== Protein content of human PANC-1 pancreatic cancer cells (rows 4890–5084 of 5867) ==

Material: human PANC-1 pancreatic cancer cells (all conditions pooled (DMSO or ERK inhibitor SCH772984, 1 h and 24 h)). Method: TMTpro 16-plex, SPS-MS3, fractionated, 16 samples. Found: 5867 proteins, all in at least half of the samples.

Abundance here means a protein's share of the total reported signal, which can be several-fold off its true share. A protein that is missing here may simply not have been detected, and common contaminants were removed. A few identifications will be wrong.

SCAPER (S phase cyclin A-associated protein in the endoplasmic reticulum): 7.4 ppm; DERPC (Decreased expression in renal and prostate cancer protein): 7.4 ppm; ATG101 (Autophagy-related protein 101): 7.4 ppm; MTARC2 (Mitochondrial amidoxime reducing component 2): 7.4 ppm; CGREF1 (Cell growth regulator with EF hand domain protein 1): 7.3 ppm; ABL2 (Tyrosine-protein kinase ABL2): 7.3 ppm; EPC1 (Enhancer of polycomb homolog 1): 7.3 ppm; NKIRAS1 (NF-kappa-B inhibitor-interacting Ras-like protein 1): 7.3 ppm; DGAT1 (Diacylglycerol O-acyltransferase 1): 7.3 ppm; PPP1CC (Serine/threonine-protein phosphatase PP1-gamma catalytic subunit): 7.3 ppm; TPST1 (Protein-tyrosine sulfotransferase 1): 7.3 ppm; RAB20 (Ras-related protein Rab-20): 7.3 ppm; FSAF1 (40S small subunit processome assembly factor 1): 7.3 ppm; AFG1L (AFG1-like ATPase): 7.3 ppm; ZNF106 (Zinc finger protein 106): 7.3 ppm; COQ3 (Ubiquinone biosynthesis O-methyltransferase, mitochondrial): 7.3 ppm; RLF (Zinc finger protein Rlf): 7.3 ppm; FKBP7 (Peptidyl-prolyl cis-trans isomerase FKBP7): 7.3 ppm; STMN3 (Stathmin-3): 7.2 ppm; GHDC (GH3 domain-containing protein): 7.2 ppm; CEP192 (Centrosomal protein of 192 kDa): 7.2 ppm; RBM24/RBM38 (RNA-binding protein 24): 7.2 ppm; ALPG (Alkaline phosphatase, germ cell type): 7.2 ppm; NUDT12 (NAD-capped RNA hydrolase NUDT12): 7.2 ppm; RNF135 (E3 ubiquitin-protein ligase RNF135): 7.2 ppm; CFAP36 (Cilia- and flagella-associated protein 36): 7.2 ppm; RMND5A (E3 ubiquitin-protein transferase RMND5A): 7.2 ppm.
AP4B1 (AP-4 complex subunit beta-1): 7.2 ppm; USP32 (Ubiquitin carboxyl-terminal hydrolase 32): 7.2 ppm; WDCP (WD repeat and coiled-coil-containing protein): 7.2 ppm; TTC13 (Tetratricopeptide repeat protein 13): 7.2 ppm; ERF (ETS domain-containing transcription factor ERF): 7.2 ppm; MRPS18C (Small ribosomal subunit protein bS18m): 7.1 ppm; PHKG2 (Phosphorylase b kinase gamma catalytic chain, liver/testis isoform): 7.1 ppm; HAUS2 (HAUS augmin-like complex subunit 2): 7.1 ppm; COX16 (Cytochrome c oxidase assembly protein COX16 homolog, mitochondrial): 7.1 ppm; BCKDK (Branched-chain alpha-ketoacid dehydrogenase kinase): 7.1 ppm; ANGPTL4 (Angiopoietin-related protein 4): 7.1 ppm; ST7 (Suppressor of tumorigenicity 7 protein): 7.1 ppm; TRAF3IP2 (E3 ubiquitin ligase TRAF3IP2): 7 ppm; XPR1 (Solute carrier family 53 member 1): 7 ppm; ZNF574 (Zinc finger protein 574): 7 ppm; CDYL (Chromodomain Y-like protein): 7 ppm; PTTG1 (Securin): 7 ppm; TBPL1 (TATA box-binding protein-like 1): 7 ppm; SNX11 (Sorting nexin-11): 7 ppm; GATB (Glutamyl-tRNA(Gln) amidotransferase subunit B, mitochondrial): 7 ppm; RPAP2 (Putative RNA polymerase II subunit B1 CTD phosphatase RPAP2): 7 ppm; MEST (Mesoderm-specific transcript homolog protein): 7 ppm; NFKBIE (NF-kappa-B inhibitor epsilon): 7 ppm; YIPF5 (Protein YIPF5): 7 ppm; INPP5A (Inositol polyphosphate-5-phosphatase A): 7 ppm; ALKBH2 (DNA oxidative demethylase ALKBH2): 7 ppm; STAT5A (Signal transducer and activator of transcription 5A): 6.9 ppm.
HDAC4 (Histone deacetylase 4): 6.9 ppm; CXorf38 (Uncharacterized protein CXorf38): 6.9 ppm; ATAD2B (ATPase family AAA domain-containing protein 2B): 6.9 ppm; PTPRG (Receptor-type tyrosine-protein phosphatase gamma): 6.9 ppm; TASOR2 (Protein TASOR 2): 6.9 ppm; PDZK1 (Na(+)/H(+) exchange regulatory cofactor NHE-RF3): 6.9 ppm; STXBP4 (Syntaxin-binding protein 4): 6.9 ppm; GPX7 (Glutathione peroxidase 7): 6.8 ppm; NEURL4 (Neuralized-like protein 4): 6.8 ppm; CEP83 (Centrosomal protein of 83 kDa): 6.8 ppm; CDR2 (Cerebellar degeneration-related protein 2): 6.8 ppm; NUDT11/NUDT10 (Diphosphoinositol polyphosphate phosphohydrolase 3-beta): 6.8 ppm; C8orf33 (UPF0488 protein C8orf33): 6.8 ppm; SAMD1 (Sterile alpha motif domain-containing protein 1): 6.8 ppm; FBXO4 (F-box only protein 4): 6.8 ppm; ASB9 (Ankyrin repeat and SOCS box protein 9): 6.7 ppm; STAMBPL1 (AMSH-like protease): 6.7 ppm; UMAD1 (UBAP1-MVB12-associated (UMA)-domain containing protein 1): 6.7 ppm; RANGRF (Ran guanine nucleotide release factor): 6.7 ppm; TGFB2 (Transforming growth factor beta-2 proprotein): 6.7 ppm; MCRIP1 (Mapk-regulated corepressor-interacting protein 1): 6.7 ppm; RAD51AP1 (RAD51-associated protein 1): 6.7 ppm; PAPOLG (Poly(A) polymerase gamma): 6.7 ppm; C18orf21 (UPF0711 protein C18orf21): 6.7 ppm; STIM2 (Stromal interaction molecule 2): 6.6 ppm; NDEL1 (Nuclear distribution protein nudE-like 1): 6.6 ppm; MTMR9 (Myotubularin-related protein 9): 6.6 ppm.
FUCA1 (Tissue alpha-L-fucosidase): 6.6 ppm; ABL1 (Tyrosine-protein kinase ABL1): 6.6 ppm; DIPK2A (Divergent protein kinase domain 2A): 6.6 ppm; CDC42EP1 (Cdc42 effector protein 1): 6.6 ppm; KAT2A (Histone acetyltransferase KAT2A): 6.6 ppm; KLHL7 (Kelch-like protein 7): 6.6 ppm; MARF1 (Meiosis regulator and mRNA stability factor 1): 6.6 ppm; MPV17L (Mpv17-like protein): 6.6 ppm; GRB10 (Growth factor receptor-bound protein 10): 6.6 ppm; RHOB (Rho-related GTP-binding protein RhoB): 6.5 ppm; CIR1 (Corepressor interacting with RBPJ 1): 6.5 ppm; SREBF1 (Sterol regulatory element-binding protein 1): 6.5 ppm; INTS2 (Integrator complex subunit 2): 6.5 ppm; FIGNL1 (Fidgetin-like protein 1): 6.5 ppm; FBXO28 (F-box only protein 28): 6.5 ppm; GDAP2 (Ganglioside-induced differentiation-associated protein 2): 6.5 ppm; NTSR1 (Neurotensin receptor type 1): 6.5 ppm; INPP5K (Inositol polyphosphate 5-phosphatase K): 6.5 ppm; VEZT (Vezatin): 6.4 ppm; MICB (MHC class I polypeptide-related sequence B): 6.4 ppm; RBM7 (RNA-binding protein 7): 6.4 ppm; ATRN (Attractin): 6.4 ppm; NAA20 (N-alpha-acetyltransferase 20): 6.4 ppm; DAZAP2 (DAZ-associated protein 2): 6.4 ppm; CCDC97 (Coiled-coil domain-containing protein 97): 6.4 ppm; PLA2G15 (Lysosomal phospholipase A and acyltransferase): 6.4 ppm; TMEM120A (Transmembrane protein 120A): 6.3 ppm.
PANK3 (Pantothenate kinase 3): 6.3 ppm; GMEB1 (Glucocorticoid modulatory element-binding protein 1): 6.3 ppm; RBIS (Ribosomal biogenesis factor): 6.3 ppm; SLC9A6 (Sodium/hydrogen exchanger 6): 6.3 ppm; LENG1 (Leukocyte receptor cluster member 1): 6.3 ppm; CTSL (Procathepsin L): 6.3 ppm; MED13L (Mediator of RNA polymerase II transcription subunit 13-like): 6.3 ppm; SIK2 (Serine/threonine-protein kinase SIK2): 6.3 ppm; TWSG1 (Twisted gastrulation protein homolog 1): 6.3 ppm; LRRC41 (Leucine-rich repeat-containing protein 41): 6.3 ppm; SLC9A1 (Sodium/hydrogen exchanger 1): 6.3 ppm; FRMD6 (FERM domain-containing protein 6): 6.3 ppm; IFT74 (Intraflagellar transport protein 74 homolog): 6.3 ppm; MICA (MHC class I polypeptide-related sequence A): 6.3 ppm; PVR (Poliovirus receptor): 6.3 ppm; ARHGAP21 (Rho GTPase-activating protein 21): 6.2 ppm; PCBP4 (Poly(rC)-binding protein 4): 6.2 ppm; GDPGP1 (GDP-D-glucose phosphorylase 1): 6.2 ppm; ARNT (Aryl hydrocarbon receptor nuclear translocator): 6.2 ppm; POMK (Protein O-mannose kinase): 6.2 ppm; CAMKK2 (Calcium/calmodulin-dependent protein kinase kinase 2): 6.2 ppm; PPOX (Protoporphyrinogen oxidase): 6.2 ppm; MLX (Max-like protein X): 6.2 ppm; PDZD8 (PDZ domain-containing protein 8): 6.2 ppm; PEAK1 (Inactive tyrosine-protein kinase PEAK1): 6.2 ppm; NSMCE4A (Non-structural maintenance of chromosomes element 4 homolog A): 6.2 ppm; CEP152 (Centrosomal protein of 152 kDa): 6.2 ppm.
MTMR3 (Phosphatidylinositol-3,5-bisphosphate 3-phosphatase MTMR3): 6.2 ppm; ATG12 (Ubiquitin-like protein ATG12): 6.2 ppm; EPB41L4B (Band 4.1-like protein 4B): 6.2 ppm; MRPL52 (Large ribosomal subunit protein mL52): 6.2 ppm; FRMD5 (FERM domain-containing protein 5): 6.2 ppm; TUBB4A (Tubulin beta-4A chain): 6.2 ppm; STIL (SCL-interrupting locus protein): 6.2 ppm; LCOR (Ligand-dependent corepressor): 6.2 ppm; MIEN1 (Migration and invasion enhancer 1): 6.1 ppm; ARB2A (Cotranscriptional regulator ARB2A): 6.1 ppm; TPRN (Taperin): 6.1 ppm; WDR91 (WD repeat-containing protein 91): 6.1 ppm; ABTB2 (Ankyrin repeat and BTB/POZ domain-containing protein 2): 6.1 ppm; ACD (Adrenocortical dysplasia protein homolog): 6.1 ppm; ERCC6 (DNA excision repair protein ERCC-6): 6.1 ppm; MANEA (Glycoprotein endo-alpha-1,2-mannosidase): 6.1 ppm; RAVER2 (Ribonucleoprotein PTB-binding 2): 6.1 ppm; ACOT11 (Acyl-coenzyme A thioesterase 11): 6.1 ppm; FBXO38 (F-box only protein 38): 6.1 ppm; ZCCHC3 (Zinc finger CCHC domain-containing protein 3): 6.1 ppm; TYW1/TYW1B (S-adenosyl-L-methionine-dependent tRNA 4-demethylwyosine synthase TYW1): 6 ppm; TRPM7 (Transient receptor potential cation channel subfamily M member 7): 6 ppm; LRRC14 (Leucine-rich repeat-containing protein 14): 6 ppm; BCL7B (B-cell CLL/lymphoma 7 protein family member B): 6 ppm; ZFAND1 (AN1-type zinc finger protein 1): 6 ppm; CDC25C (M-phase inducer phosphatase 3): 6 ppm; PCTP (Phosphatidylcholine transfer protein): 6 ppm.
ETNK1 (Ethanolamine kinase 1): 6 ppm; CDC34 (Ubiquitin-conjugating enzyme E2 R1): 6 ppm; MDP1 (Magnesium-dependent phosphatase 1): 6 ppm; SATB2 (DNA-binding protein SATB2): 6 ppm; NUDT22 (Uridine diphosphate glucose pyrophosphatase NUDT22): 6 ppm; NFATC2 (Nuclear factor of activated T-cells, cytoplasmic 2): 6 ppm; TMED3 (Transmembrane emp24 domain-containing protein 3): 6 ppm; FCF1 (rRNA-processing protein FCF1 homolog): 6 ppm; KMT2C (Histone-lysine N-methyltransferase 2C): 6 ppm; CCNL1 (Cyclin-L1): 6 ppm; PLCB1 (1-phosphatidylinositol 4,5-bisphosphate phosphodiesterase beta-1): 5.9 ppm; SLC17A5 (Sialin): 5.9 ppm; CMTM6 (CKLF-like MARVEL transmembrane domain-containing protein 6): 5.9 ppm; SNUPN (Snurportin-1): 5.9 ppm; ZCRB1 (Zinc finger CCHC-type and RNA-binding motif-containing protein 1): 5.9 ppm; BCAS4 (Breast carcinoma-amplified sequence 4): 5.9 ppm; C1orf226 (Uncharacterized protein C1orf226): 5.9 ppm; SMAD1 (Mothers against decapentaplegic homolog 1): 5.9 ppm; DENND3 (DENN domain-containing protein 3): 5.9 ppm; TRAPPC2B/TRAPPC2 (Trafficking protein particle complex subunit 2B): 5.9 ppm; TSC22D2 (TSC22 domain family protein 2): 5.9 ppm; KCTD1 (BTB/POZ domain-containing protein KCTD1): 5.9 ppm; CHST3 (Carbohydrate sulfotransferase 3): 5.9 ppm; UPK1B (Uroplakin-1b): 5.9 ppm; KCTD3 (BTB/POZ domain-containing protein KCTD3): 5.9 ppm; LARP1B (La-related protein 1B): 5.9 ppm; YRDC (Threonylcarbamoyl-AMP synthase): 5.9 ppm.
MNX1 (Motor neuron and pancreas homeobox protein 1): 5.9 ppm; GSKIP (GSK3B-interacting protein): 5.9 ppm; DCBLD1 (Discoidin, CUB and LCCL domain-containing protein 1): 5.8 ppm; NLRX1 (NLR family member X1): 5.8 ppm; GEMIN6 (Gem-associated protein 6): 5.8 ppm; TSKU (Tsukushi): 5.8 ppm.